Mus musculus Ice2, Little elongation complex subunit 2 [Q3UZ18]

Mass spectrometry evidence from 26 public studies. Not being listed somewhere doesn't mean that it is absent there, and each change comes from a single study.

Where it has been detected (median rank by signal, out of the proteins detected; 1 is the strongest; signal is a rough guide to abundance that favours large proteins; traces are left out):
* neocortex [rank 2100 of 5100 (1 study)]
* lung adenocarcinoma cells [rank 2700 of 5500 (1 study)]
* B cells [rank 3200 of 7500 (1 study)]
* ML-1 cells [rank 3200 of 7000 (1 study)]
* blood progenitor cells [rank 3500 of 8300 (1 study)]
* embryonic stem cells [rank 4000 of 7200 (4 studies, 3400 to 4600)]
* embryo head [rank 4200 of 7400 (1 study)]
* pluripotent stem cells [rank 4300 of 7000 (1 study)]
* head [rank 4000 of 5800 (1 study)]
* anterior presomitic mesoderm [rank 4600 of 7500 (1 study)]
* somites [rank 4600 of 7500 (1 study)]
* Th2 cells [rank 4800 of 7200 (2 studies, 4500 to 5000)]
* posterior presomitic mesoderm [rank 4900 of 7400 (1 study)]
* CD8+ T cells [rank 5000 of 7700 (1 study)]

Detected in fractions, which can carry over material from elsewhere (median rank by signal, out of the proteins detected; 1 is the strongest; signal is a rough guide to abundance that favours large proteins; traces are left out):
* embryonic stem cells, chromatin [rank 2100 of 7900 (1 study)]

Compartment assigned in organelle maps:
* nucleus [liver]

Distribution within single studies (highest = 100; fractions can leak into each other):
* fractions of neural stem cells: nucleus 100, cytosol 47, whole 46

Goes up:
* primary B cells from mouse lymph nodes; activated vs naive: 2.3-fold (n=3)
* B cells purified from lymph nodes of adult C57BL/6 mice; anti-CD40 + IL-4 (40 h) vs naive: 2.6-fold (n=3)
* B cells purified from lymph nodes of adult C57BL/6 mice; anti-IgM + anti-CD40 (40 h) vs naive: 2.4-fold (n=3)
* B cells purified from lymph nodes of adult C57BL/6 mice; anti-IgM + anti-CD40 + IL-4 (40 h) vs naive: 2.4-fold (n=3)
* B cells purified from lymph nodes of adult C57BL/6 mice; anti-IgM + IL-4 (40 h) vs naive: 2.1-fold (n=3)
* mouse CCE embryonic stem cells; wild-type LSD1 rescue vs Lsd1 knockout: 1.9-fold (n=4)
* mouse embryonic stem cell-derived gastruloids; 120 h vs 0 h: 1.7-fold (n=3)
* sorted male germ cells from mouse testis; early pachytene vs zygotene spermatocytes: 1.7-fold (n=3)

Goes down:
* primary B cells from mouse lymph nodes; MYCi361 vs untreated, both activated: 2.9-fold (n=3)
* splenic CD23+ B cells from mice, purified and stimulated in vitro; TLR9 ligand added vs none, in wild-type B cells stimulated with anti-IgM and anti-CD40: 1.6-fold (n=4)
* splenic CD23+ B cells from mice, purified and stimulated in vitro; TLR9 ligand added vs none, in Rock1 knockout B cells stimulated with anti-IgM and anti-CD40: 1.7-fold (n=4)
* mouse CCE embryonic stem cells; Lsd1 knockout vs wild type: 2.1-fold (n=4)
* mouse EPP2 pancreatic cancer cells with doxycycline-induced Cas9; Ctu1 knockout vs control, both with 50 nM rapamycin: 1.6-fold (n=5)
* mouse EPP2 pancreatic cancer cells with doxycycline-induced Cas9; Elp3 knockout vs control, both with 50 nM rapamycin: 1.6-fold (n=5)
* RAW264.7-Dox-Cas9 mouse macrophage cells with Cas9 induced by doxycycline; LPS vs untreated, in ROSA control knockout cells: 1.7-fold (n=3)

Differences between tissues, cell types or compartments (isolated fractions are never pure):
* mouse neural stem cells; nucleus vs whole cell input: 2.2-fold higher (n=4)
* mouse neural stem cells; nucleus vs cytosol: 2.1-fold higher (n=4)

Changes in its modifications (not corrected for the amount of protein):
* S152 phosphorylation (Q3UZ18): 3T3-L1 adipocytes differentiated in culture from fibroblasts; insulin stimulation vs no insulin, both untreated: 1.6-fold higher (n=4)
* S322 phosphorylation (Q3UZ18): ULK1/ULK2 double knockout mouse embryonic fibroblasts; HBSS starvation (1 h) vs fed DMEM, in ULK1-re-expressing cells: 1.7-fold higher (n=5)